Neprilysin-2 (Nep2), Drosophila melanogaster

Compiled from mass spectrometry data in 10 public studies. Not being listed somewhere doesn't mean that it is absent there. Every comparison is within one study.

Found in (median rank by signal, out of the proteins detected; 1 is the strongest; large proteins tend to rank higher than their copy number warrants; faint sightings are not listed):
• prepupa; #1300 of 6900 (1 study)
• female reproductive tract; #650 of 1700 (1 study)
• head; #1300 of 4600 (4 studies, 690 to 1600)
• whole body; #1800 of 4900 (2 studies, 1700 to 1800)
• preblastoderm embryo extract; #1400 of 2500 (1 study)
• larva; #2300 of 5100 (2 studies, 2300 to 2400)

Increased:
• POLγ exonuclease-deficient mtDNA mutator vs tamas wild-type control, in fat body of third instar Drosophila melanogaster larvae: 1.6-fold (n=4)
• additional heterozygous Xrp1 M2-73 mutation vs RpS3 heterozygous mutant alone, in wing imaginal discs of third-instar larvae of Drosophila melanogaster: 1.6-fold (n=3)

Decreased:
• RpS3 heterozygous mutant vs wild type, in wing imaginal discs of third-instar larvae of Drosophila melanogaster: 1.8-fold (n=3)